**BT_4453, 6-carboxy-5,6,7,8-tetrahydropterin synthase in Bacteroides thetaiotaomicron**

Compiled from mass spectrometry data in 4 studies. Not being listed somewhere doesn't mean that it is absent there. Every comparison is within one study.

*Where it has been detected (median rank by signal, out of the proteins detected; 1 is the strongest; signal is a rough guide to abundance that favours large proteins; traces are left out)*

• cultured cells (Bacteroides thetaiotaomicron with Agathobacter rectalis) — #520 of 2000 (1 study)
• cultured cells — #650 of 2000 (3 studies, 640 to 680)

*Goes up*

• ppGpp0 in rokA deletion vs rokA deletion alone [whole cells of Bacteroides thetaiotaomicron VPI-5482]: 1.8× (n=5)

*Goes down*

• bamH deletion vs wild type [total membrane fraction of Bacteroides thetaiotaomicron VPI-5482 cultured anaerobically in rich medium]: 3.7× (n=3)